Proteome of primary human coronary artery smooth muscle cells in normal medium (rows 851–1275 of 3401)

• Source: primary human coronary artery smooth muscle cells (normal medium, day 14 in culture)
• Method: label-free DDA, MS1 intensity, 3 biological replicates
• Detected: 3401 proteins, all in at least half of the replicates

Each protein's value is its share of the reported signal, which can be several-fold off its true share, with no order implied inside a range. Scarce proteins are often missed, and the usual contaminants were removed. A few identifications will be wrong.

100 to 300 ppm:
Gene or accession	Name
AIFM1	Apoptosis-inducing factor 1, mitochondrial
B2R4D5	Actin-related protein 2/3 complex subunit 3
B2R7U4	Heme oxygenase
B7Z3K9	Fructose-bisphosphate aldolase
CTNND1	Catenin delta-1
ELOC	Elongin-C
GPC1	Glypican-1
GSTK1	Glutathione S-transferase kappa 1
HEL-S-132P	Epididymis secretory sperm binding protein Li 132P
LAMB1	Laminin subunit beta-1
NDUFA4	Cytochrome c oxidase subunit NDUFA4
OSBPL8	Oxysterol-binding protein-related protein 8
PACSIN2	Protein kinase C and casein kinase substrate in neurons protein 2
PAICS	Phosphoribosylaminoimidazole carboxylase, phosphoribosylaminoimidazole succinocarboxamide synthetase, isoform CRA_c
SCPEP1	Retinoid-inducible serine carboxypeptidase
SKIC3	Superkiller complex protein 3
SRPRB	Signal recognition particle receptor subunit beta
UFM1	Ubiquitin-fold modifier 1

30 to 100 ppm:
Id	Description
A0A096LPI6	Uncharacterized protein
A0A140VJF4	Biliverdin reductase A
A0A140VJG8	Testicular tissue protein Li 42
A0A140VJT0	Serine/threonine-protein phosphatase 2A 55 kDa regulatory subunit B
A0A140VJY7	Testicular tissue protein Li 214
A0A140VJZ4	Ubiquitin carboxyl-terminal hydrolase
A0A140VK39	Protein phosphatase methylesterase 1
A8K032	Translocating chain-associated membrane protein
A8K168	Malic enzyme
A8K2G0	Secretory carrier-associated membrane protein
A8K2W7	cDNA FLJ78119, highly similar to Homo sapiens G1 to S phase transition 1 (GSPT1), mRNA
A8K335	Gamma-glutamyl hydrolase
A8K4T6	cDNA FLJ76282, highly similar to Homo sapiens proteasome (prosome, macropain) 26S subunit, non-ATPase, 5 (PSMD5), mRNA
A8K5P4	Epidermal growth factor receptor substrate 15-like 1
A8K5T7	cDNA FLJ75365, highly similar to Homo sapiens SUGT1B (SUGT1) mRNA
A8K6V3	cDNA FLJ78677, highly similar to Homo sapiens splicing factor 3b, subunit 3, 130kDa (SF3B3), mRNA
A8K769	Secretory carrier-associated membrane protein
A8K8F9	Phosphoinositide phospholipase C
A8K9E1	cDNA FLJ77957, highly similar to Homo sapiens HBS1-like (S. cerevisiae) (HBS1L), mRNA
A8KAP3	cDNA FLJ78483, highly similar to Homo sapiens elongation factor Tu GTP binding domain containing 2 (EFTUD2), mRNA
AAMDC	Mth938 domain-containing protein
ABCE1	ATP-binding cassette sub-family E member 1
ABCF1	ATP-binding cassette sub-family F member 1
ABCF2	ATP-binding cassette, sub-family F (GCN20), member 2
ACAA1	3-ketoacyl-CoA thiolase, peroxisomal
ACBD3	Acyl-Coenzyme A binding domain containing 3, isoform CRA_a
ACOT2	Acyl-coenzyme A thioesterase 2, mitochondrial
ACOT7	Cytosolic acyl coenzyme A thioester hydrolase
ADA	Adenosine deaminase
ADIRF	Adipogenesis regulatory factor
ADK	Adenosine kinase
ADSS	Adenylosuccinate synthetase isozyme 2
AHSA1	Activator of 90 kDa heat shock protein ATPase homolog 1
ALAD	Delta-aminolevulinic acid dehydratase
ALDH1B1	Aldehyde dehydrogenase X, mitochondrial
ALYREF	THO complex subunit 4
ANK3	Ankyrin-3
AP2A2	AP-2 complex subunit alpha-2
AP3D1	AP-3 complex subunit delta-1
APOA1BP	NAD(P)H-hydrate epimerase
APP	Amyloid beta A4 protein isoform a
ARF6	ADP-ribosylation factor 6
ARHG	ARHG protein
ARHGEF2	Rho guanine nucleotide exchange factor 2
ARL3	ADP-ribosylation factor-like protein 3
ARSA	Arylsulfatase A, isoform CRA_a
ARSB	Arylsulfatase B, isoform CRA_a
ATAD3A	ATPase family AAA domain-containing protein 3A
ATG3	Ubiquitin-like-conjugating enzyme ATG3
ATIII-R2	Antithrombin III isoform
ATP5F1C	ATP synthase F(1) complex subunit gamma, mitochondrial
ATP5J	ATP synthase-coupling factor 6, mitochondrial
ATP5MG	ATP synthase F(0) complex subunit g, mitochondrial
ATP6V0A1	V-type proton ATPase 116 kDa subunit a 1
ATP6V1F	V-type proton ATPase subunit F
ATP6V1H	V-type proton ATPase subunit H
B2R4I8	cDNA, FLJ92106, highly similar to Homo sapiens adaptor-related protein complex 3, sigma 1 subunit(AP3S1), mRNA
B2R694	Terpene cyclase/mutase family member
B2R9S4	cDNA, FLJ94534, highly similar to Homo sapiens capping protein (actin filament), gelsolin-like(CAPG), mRNA
B2R9U2	Peptidylprolyl isomerase
B2RAU5	Sorting nexin
B2RB23	cDNA, FLJ95265, highly similar to Homo sapiens acetyl-Coenzyme A acyltransferase 2 (mitochondrial 3-oxoacyl-Coenzyme A thiolase) (ACAA2), nuclear gene encoding mitochondrial protein, mRNA
B2RBE0	cDNA, FLJ95462, highly similar to Homo sapiens fatty-acid-Coenzyme A ligase, long-chain 3 (FACL3),mRNA
B2RCL4	cDNA, FLJ96143, highly similar to Homo sapiens paralemmin (PALM), mRNA
B2RCP7	cDNA, FLJ96197, highly similar to Homo sapiens connective tissue growth factor (CTGF), mRNA
B2RD27	cDNA, FLJ96428, highly similar to Homo sapiens proteasome (prosome, macropain) 26S subunit, non-ATPase, 7 (Mov34 homolog) (PSMD7), mRNA
B2RDT8	cDNA, FLJ96764, highly similar to Homo sapiens sorting nexin 8 (SNX8), mRNA
B3KM97	cDNA FLJ10554 fis, clone NT2RP2002385, highly similar to Synaptic glycoprotein SC2
B3KNI2	cDNA FLJ14650 fis, clone NT2RP2002185, highly similar to Ubiquilin-1
B4DKQ5	cDNA FLJ54710, highly similar to Target of Myb protein 1
B4DRM3	cDNA FLJ54492, highly similar to Eukaryotic translation initiation factor 4B
B4DRS6	Sideroflexin
B4DVR4	cDNA FLJ60912, highly similar to Vinexin
B4DZF2	cDNA FLJ59571, highly similar to Eukaryotic translation initiation factor 4gamma 2
B4E2L0	cDNA FLJ54730, highly similar to cAMP-dependent protein kinase, beta-2-catalytic subunit
B4E2S3	cDNA FLJ56561
B7Z4Q0	cDNA FLJ55728, highly similar to ADP-ribosylation factor GTPase-activating protein 3
B7Z5V6	cDNA FLJ57046, highly similar to Lysosomal alpha-glucosidase
BAG3	BAG family molecular chaperone regulator 3
BAX	Apoptosis regulator BAX
BCAT1	Branched-chain-amino-acid aminotransferase
BIN1	Myc box-dependent-interacting protein 1
BLMH	Bleomycin hydrolase
BST1	ADP-ribosyl cyclase/cyclic ADP-ribose hydrolase 2
BTF3	Transcription factor BTF3
C0LQF2	Deoxyribonuclease II
CACYBP	Calcyclin binding protein
CAD	Multifunctional protein CAD
CAP2	Adenylyl cyclase-associated protein 2
CAPN2	Calpain-2 catalytic subunit
CAT	Catalase
CBSL	Cystathionine beta-synthase-like protein
CBX3	Chromobox homolog 3 (HP1 gamma homolog, Drosophila)
CCDC6	Coiled-coil domain containing 6, isoform CRA_a
CCN1	CCN family member 1
CDH2	Cadherin-2
CEP170	Centrosomal protein 170kDa
CFL2	Cofilin 2 (Muscle), isoform CRA_a
CHMP4B	Charged multivesicular body protein 4b
CIRBP	Cold-inducible RNA-binding protein
CLINT1	Clathrin interactor 1 isoform 2
CLIP1	CAP-Gly domain-containing linker protein 1
CNP	2',3'-cyclic-nucleotide 3'-phosphodiesterase
COL12A1	Collagen alpha-1(XII) chain
COL5A2	Collagen alpha-2(V) chain
COLGALT1	Procollagen galactosyltransferase 1
COPS5	COP9 constitutive photomorphogenic homolog subunit 5 (Arabidopsis), isoform CRA_a
COPS7A	COP9 signalosome complex subunit 7a
COX7A2	Cytochrome c oxidase subunit 7A2, mitochondrial
CPNE3	Copine III, isoform CRA_a
CPQ	Carboxypeptidase Q
CRK	V-crk sarcoma virus CT10 oncogene-like protein isoform 1
CRYZ	Quinone oxidoreductase
CSNK2A1	CSNK2A1 protein
CSNK2B	Casein kinase II subunit beta
CTHRC1	Collagen triple helix repeat-containing protein 1
CTPS1	CTP synthase 1
CUTA	Protein CutA
CYB5B	Cytochrome b5 type B
CYCS	Cytochrome c
CZIB	CXXC motif containing zinc binding protein
DCN	Decorin
DDAH2	Putative hydrolase DDAH2
DDB1	DNA damage-binding protein 1
DDX19A	ATP-dependent RNA helicase DDX19A
DECR1	2,4-dienoyl-CoA reductase [(3E)-enoyl-CoA-producing], mitochondrial
DFNA5	Deafness, autosomal dominant 5, isoform CRA_a
DNAJA1	DnaJ homolog subfamily A member 1
DNAJA2	DnaJ homolog subfamily A member 2
DNAJB11	DnaJ homolog subfamily B member 11
DNAJC13	DnaJ homolog subfamily C member 13
DNAJC7	DnaJ homolog subfamily C member 7
DNM1L	Dynamin-1-like protein
DPP7	Dipeptidyl peptidase 2
DSP	Desmoplakin
DYNLRB1	Dynein light chain roadblock-type 1
ECE1	Endothelin-converting enzyme 1
ECH1	Delta(3,5)-Delta(2,4)-dienoyl-CoA isomerase, mitochondrial
EFCAB5	EF-hand calcium-binding domain-containing protein 5
EIF1	Eukaryotic translation initiation factor 1
EIF2S3	Eukaryotic translation initiation factor 2 subunit 3
EIF3G	Eukaryotic translation initiation factor 3 subunit G
EIF3H	Eukaryotic translation initiation factor 3 subunit H
EIF3K	Eukaryotic translation initiation factor 3 subunit K
EIF3S1	Eukaryotic translation initiation factor 3 subunit J
EIF4A2	Eukaryotic initiation factor 4A-II
EIF4E	Eukaryotic translation initiation factor 4E
EIF5B	Eukaryotic translation initiation factor 5B
ENDOD1	Endonuclease domain-containing 1 protein
ENO2	ENO2 protein
EPS15	Epidermal growth factor receptor substrate 15
EPS8	Epidermal growth factor receptor kinase substrate 8
ERH	Enhancer of rudimentary homolog
ESYT2	Extended synaptotagmin-2
ETF1	Eukaryotic peptide chain release factor subunit 1
ETHE1	Persulfide dioxygenase ETHE1, mitochondrial
EWSR1	RNA-binding protein EWS
EXOC7	Exocyst complex component 7
FAF2	FAS-associated factor 2
FAM114A1	Protein NOXP20
FBLIM1	Filamin-binding LIM protein 1
FBN1	Fibrillin-1
FKBP2	Peptidylprolyl isomerase
FKBP7	Peptidyl-prolyl cis-trans isomerase FKBP7
FLII	Protein flightless-1 homolog
FLOT1	Flotillin-1
FUBP1	Far upstream element-binding protein 1
G3BP2	Ras-GTPase activating protein SH3 domain-binding protein 2, isoform CRA_a
GALNT2	Polypeptide N-acetylgalactosaminyltransferase
GBP1	Guanylate-binding protein 1
GET3	ATPase GET3
GFUS	GDP-L-fucose synthase
GGCX	Gamma-glutamyl carboxylase
GJA1	Gap junction alpha-1 protein
GLRX	Glutaredoxin (Thioltransferase), isoform CRA_c
GLTP	Glycolipid transfer protein
GMFB	Glia maturation factor beta
GMPPB	GDP-mannose pyrophosphorylase B, isoform CRA_a
GMPS	GMP synthase [glutamine-hydrolyzing]
GNAQ	Guanine nucleotide binding protein (G protein), q polypeptide, isoform CRA_c
GOLGA3	Golgin subfamily A member 3
GOLGB1	Golgin subfamily B member 1
GORASP2	Golgi reassembly-stacking protein 2
GOT2	Aspartate aminotransferase
GPS1	COP9 signalosome complex subunit 1
GPX1	Glutathione peroxidase 1
GSTM2	Glutathione S-transferase
GSTP1	Glutathione S-transferase pi
GTF2I	General transcription factor II-I
H1-0	Histone H1.0
H2BC11	Histone H2B type 1-J
hCG_1821276	HCG1821276, isoform CRA_a
HEBP2	HEBP2 protein
HEL-68	Actin-related protein 2/3 complex subunit
HEL60	Epididymis luminal protein 60
HGS	Hepatocyte growth factor-regulated tyrosine kinase substrate
HIBADH	3-hydroxyisobutyrate dehydrogenase
HNRNPA0	Heterogeneous nuclear ribonucleoprotein A0
HNRNPF	Heterogeneous nuclear ribonucleoprotein F
HNRNPH2	Heterogeneous nuclear ribonucleoprotein H2
HOOK3	Protein Hook homolog 3
HP1BP3	Heterochromatin protein 1-binding protein 3
HSD17B12	Hydroxysteroid (17-beta) dehydrogenase 12, isoform CRA_a
HUWE1	HECT, UBA and WWE domain containing 1, isoform CRA_b
ICAM1	Intercellular adhesion molecule 1
IFI16	Interferon, gamma-inducible protein 16, isoform CRA_a
IGF2BP3	Insulin-like growth factor 2 mRNA-binding protein 3
INF2	Inverted formin-2
IST1	IST1 homolog
ITGA1	Integrin alpha-1
ITGA5	Integrin, alpha 5 (Fibronectin receptor, alpha polypeptide), isoform CRA_b
ITGB5	Integrin beta-5
KANK2	KN motif and ankyrin repeat domain-containing protein 2
KDELC2	KDEL (Lys-Asp-Glu-Leu) containing 2, isoform CRA_a
KHDRBS1	KH domain-containing, RNA-binding, signal transduction-associated protein 1
KPNA3	Importin subunit alpha-4
LAMTOR2	Ragulator complex protein LAMTOR2
LAMTOR5	Ragulator complex protein LAMTOR5
LETM1	Mitochondrial proton/calcium exchanger protein
LGALS3BP	Galectin-3-binding protein
LRRC47	Leucine-rich repeat-containing protein 47
LUC7L2	Putative RNA-binding protein Luc7-like 2
LXN	Latexin
MACROH2A1	Core histone macro-H2A.1
MAGED2	Melanoma-associated antigen D2
MANF	Mesencephalic astrocyte-derived neurotrophic factor
MAP2K2	Dual specificity mitogen-activated protein kinase kinase 2
MAT2A	S-adenosylmethionine synthase isoform type-2
MCFD2	Multiple coagulation factor deficiency protein 2
MCTS1	Malignant T-cell-amplified sequence 1
MESD	LRP chaperone MESD
MGST3	Microsomal glutathione S-transferase 3
MLEC	Malectin
MRC2	C-type mannose receptor 2
MTCH2	Mitochondrial carrier homolog 2
MTDH	Metadherin, isoform CRA_a
MTOR	Serine/threonine-protein kinase mTOR
MYH11	Myosin-11
MYLK	Myosin light chain kinase, smooth muscle
NANS	N-acetylneuraminate-9-phosphate synthase
NAPG	Gamma-soluble NSF attachment protein
NCKAP1	Nck-associated protein 1
NCSTN	Nicastrin
NDUFS1	Mitochondrial NADH-ubiquinone oxidoreductase 75 kDa subunit
NDUFS3	NADH dehydrogenase [ubiquinone] iron-sulfur protein 3, mitochondrial
NEDD8-MDP1	NEDD8-MDP1 readthrough
NEK7	NIMA (Never in mitosis gene a)-related kinase 7, isoform CRA_a
NENF	Neudesin
NES	Nestin, isoform CRA_c
NIT2	Omega-amidase NIT2
NMT1	Glycylpeptide N-tetradecanoyltransferase 1
NOP58	Nucleolar protein 58
NPTN	Neuroplastin
NRAS	GTPase NRas
NRBP1	Nuclear receptor-binding protein
NUCKS1	Nuclear ubiquitous casein and cyclin-dependent kinase substrate 1
NUDT5	ADP-sugar pyrophosphatase
OAT	Ornithine aminotransferase, mitochondrial
OSBP	Oxysterol-binding protein 1
OXCT1	Succinyl-CoA:3-ketoacid coenzyme A transferase 1, mitochondrial
OXSR1	Serine/threonine-protein kinase OSR1
P3H3	Prolyl 3-hydroxylase 3
PABPC4	Polyadenylate-binding protein
PACS1	Phosphofurin acidic cluster sorting protein 1, isoform CRA_a
PAFAH1B1	Platelet-activating factor acetylhydrolase IB subunit beta
PAWR	PRKC apoptosis WT1 regulator protein
PBDC1	Protein PBDC1
PBXIP1	Pre-B-cell leukemia transcription factor-interacting protein 1
PCNA	Proliferating cell nuclear antigen
PDAP1	28 kDa heat- and acid-stable phosphoprotein
PDCD5	Programmed cell death protein 5
PDCD6	Programmed cell death protein 6
PDGFRB	Platelet-derived growth factor receptor beta
PDHA1	Pyruvate dehydrogenase E1 component subunit alpha, somatic form, mitochondrial
PDLIM3	PDZ and LIM domain protein 3
PDXDC1	Pyridoxal-dependent decarboxylase domain-containing protein 1
PDXK	Pyridoxal kinase
PEF1	Peflin
PEPD	PEPD protein
PFDN2	Prefoldin subunit 2
PFDN6	Prefoldin subunit 6
PFKL	ATP-dependent 6-phosphofructokinase, liver type
PGM2	Phosphopentomutase
PIN1	Peptidyl-prolyl cis-trans isomerase NIMA-interacting 1
PITPNA	PITPNA protein
PITPNB	Phosphatidylinositol transfer protein beta isoform
PLXNB2	Plexin-B2
PPA2	Inorganic pyrophosphatase 2, mitochondrial
PPP1CB	Serine/threonine-protein phosphatase PP1-beta catalytic subunit
PPP3CA	Serine/threonine-protein phosphatase
PPP3R1	Calcineurin subunit B type 1
PRKG1	cGMP-dependent protein kinase 1
PRNP	Major prion protein
PRPF8	Pre-mRNA-processing-splicing factor 8
PRRC1	Protein PRRC1
PSMB3	Proteasome subunit beta type-3
PSMD12	26S proteasome non-ATPase regulatory subunit 12
PSMD14	26S proteasome non-ATPase regulatory subunit 14
PSMD6	26S proteasome non-ATPase regulatory subunit 6
PSMD8	26S proteasome non-ATPase regulatory subunit 8
PSMD9	26S proteasome non-ATPase regulatory subunit 9
PTK7	Inactive tyrosine-protein kinase 7
PTMA	Prothymosin alpha
PTPA	Serine/threonine-protein phosphatase 2A activator
PTPN11	Tyrosine-protein phosphatase non-receptor type 11
Q59E90	Alpha-mannosidase
Q99785	Tumor protein p53-inducible protein 11
Q9NX12	cDNA FLJ20496 fis, clone KAT08729
RAB23	RAB23, member RAS oncogene family, isoform CRA_a
RAB35	Ras-related protein Rab-35
RAB5A	RAB5A, member RAS oncogene family, isoform CRA_a
RAB5B	Ras-related protein Rab-5B
RANGAP1	Ran GTPase activating protein 1, isoform CRA_d
RBBP4	Histone-binding protein RBBP4
RBM3	RNA binding motif (RNP1, RRM) protein 3, isoform CRA_c
RMDN1	Regulator of microtubule dynamics protein 1
ROCK2	Rho-associated protein kinase
RPL10	Large ribosomal subunit protein uL16
RPL29	60S ribosomal protein L29
RPL30	Ribosomal protein L30, isoform CRA_b
RPL35	Ribosomal protein L35, isoform CRA_a
RPL35A	Large ribosomal subunit protein eL33
RPL36	Large ribosomal subunit protein eL36
RPS15	40S ribosomal protein S15
RPS24	40S ribosomal protein S24
RPS26	40S ribosomal protein S26
RSU1	Ras suppressor protein 1
SAR1A	Small COPII coat GTPase SAR1A
SCAMP3	Secretory carrier-associated membrane protein 3
SDHB	Succinate dehydrogenase [ubiquinone] iron-sulfur subunit, mitochondrial
SEC24C	Protein transport protein Sec24C
SEC61B	Protein transport protein Sec61 subunit beta
SEC61G	Sec61 gamma subunit, isoform CRA_a
SERPINB1	Leukocyte elastase inhibitor
SF3B1	Splicing factor 3B subunit 1
SFXN1	Sideroflexin-1
SIGMAR1	Sigma non-opioid intracellular receptor 1
SKP1	S-phase kinase-associated protein 1
SLC12A4	Solute carrier family 12 member 4
SLC1A5	Neutral amino acid transporter B(0)
SLC25A24	Mitochondrial adenyl nucleotide antiporter SLC25A24
SLC25A4	ADP/ATP translocase 1
SLC25A5	SLC25A5 protein
SLK	STE20-like serine/threonine-protein kinase
SMS	Spermine synthase
SNAP23	Synaptosomal-associated protein
SNRPB2	U2 small nuclear ribonucleoprotein B''
SNRPD2	Small nuclear ribonucleoprotein Sm D2
SNRPD3	Small nuclear ribonucleoprotein Sm D3
SNX1	Sorting nexin-1
SNX12	Sorting nexin-12
SNX18	Sorting nexin-18
SNX6	Sorting nexin
SPCS1	Signal peptidase complex subunit 1
SPCS2	Signal peptidase complex subunit 2
SPCS3	Signal peptidase complex subunit 3
SQSTM1	Sequestosome-1
SRP54	Signal recognition particle subunit SRP54
SRP68	Signal recognition particle subunit SRP68
SRPRA	Signal recognition particle receptor subunit alpha
SRSF2	Serine/arginine-rich splicing factor 2
STAM	Signal transducing adapter molecule 1
STAT3	Signal transducer and activator of transcription 3
STMN1	Stathmin
STOML2	Stomatin-like protein 2, mitochondrial
SUCLG1	Succinate--CoA ligase [ADP/GDP-forming] subunit alpha, mitochondrial
SUCLG2	Succinate--CoA ligase [GDP-forming] subunit beta, mitochondrial
SVIL	Supervillin
TBC1D8B	TBC1 domain family member 8B
TBCB	Tubulin-folding cofactor B
THRAP3	Thyroid hormone receptor-associated protein 3
TJP1	Tight junction protein 1 (Zona occludens 1), isoform CRA_a
TLN2	Talin-2
TMEM205	Transmembrane protein 205
TMX1	Thioredoxin-related transmembrane protein 1
TOMM70	Mitochondrial import receptor subunit TOM70
TOR1AIP1	Torsin-1A-interacting protein 1
TPP2	Tripeptidyl-peptidase 2
TPR	Nucleoprotein TPR
TRAPPC3	Trafficking protein particle complex subunit
TRG14	Transformation-related protein 14
TRIP10	Cdc42-interacting protein 4
TSG101	Tumor susceptibility gene 101 protein
TSN	Translin
TST	Thiosulfate sulfurtransferase
TWF1	Twinfilin-1
TWF2	Twinfilin-2
TXLNA	Alpha-taxilin
TXNDC12	Thioredoxin domain-containing protein 12
U2AF2	Splicing factor U2AF 65 kDa subunit
UBE1L2	Ubiquitin-activating enzyme E1-like 2, isoform CRA_a
UBE2D3	Ubiquitin-conjugating enzyme E2 D3
UBE2I	SUMO-conjugating enzyme UBC9
UBR4	E3 ubiquitin-protein ligase UBR4
UFL1	E3 UFM1-protein ligase 1
UPF1	UPF1 regulator of nonsense transcripts homolog (Yeast), isoform CRA_a
USP9X	Ubiquitin carboxyl-terminal hydrolase 9X
VAMP7	Vesicle-associated membrane protein 7
VAPB	VAMP (Vesicle-associated membrane protein)-associated protein B and C
VBP1	Prefoldin subunit 3
VDAC3	Non-selective voltage-gated ion channel VDAC3
VPS29	Vacuolar protein sorting-associated protein 29
VPS4B	Vacuolar protein sorting 4B (Yeast), isoform CRA_a
WASHC2A	WASH complex subunit 2A
XPO1	Exportin-1
YAP1	Transcriptional coactivator YAP1
ZMPSTE24	CAAX prenyl protease 1 homolog